NUP37 Nucleoporin 37, Gallus gallus

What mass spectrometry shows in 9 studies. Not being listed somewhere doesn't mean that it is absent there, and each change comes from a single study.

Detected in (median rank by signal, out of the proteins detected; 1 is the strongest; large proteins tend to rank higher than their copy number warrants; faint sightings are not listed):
midbrain — #1200 of 5800 (1 study)
DT40 cells — #1400 of 5100 (2 studies, 1200 to 1700)
bursa of Fabricius (Gallus gallus with Reticuloendotheliosis virus) — #1700 of 5600 (1 study)
chondrogenic micromass culture — #1900 of 5900 (1 study)
embryonic fibroblasts — #1400 of 2300 (1 study)
brain — #2700 of 6300 (1 study)
liver — #2700 of 5300 (1 study)

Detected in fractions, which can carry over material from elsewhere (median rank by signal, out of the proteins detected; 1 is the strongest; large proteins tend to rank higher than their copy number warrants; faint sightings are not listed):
DT40 cells, chromatin — #1200 of 5700 (1 study)

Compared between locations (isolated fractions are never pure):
migrasomes (collagen) vs cell body, in Gallus gallus embryo cells: 1.8× lower (n=3)
migrasomes (trypsin) vs cell body, in Gallus gallus embryo cells: 1.6× lower (n=2)